Title: Sus scrofa PRKCI (Protein kinase C)

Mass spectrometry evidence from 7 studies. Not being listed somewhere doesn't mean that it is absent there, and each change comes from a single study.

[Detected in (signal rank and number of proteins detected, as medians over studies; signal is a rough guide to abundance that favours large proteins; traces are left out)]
stomach fundus; rank 510 of 2400 (1 study)
duodenum; rank 1100 of 3500 (1 study)
IPEC-J2 cells; rank 1000 of 2000 (1 study)
cecum; rank 1400 of 3500 (1 study)
IPEC-J2 cells (Sus scrofa with Salmonella enterica); rank 1100 of 2100 (1 study)
pancreatic ductal organoids; rank 3800 of 8300 (1 study)
pancreas; rank 3400 of 6500 (2 studies, 3000 to 3700)
lung; rank 4000 of 6100 (1 study)
anterior pituitary cells; rank 4200 of 6400 (1 study)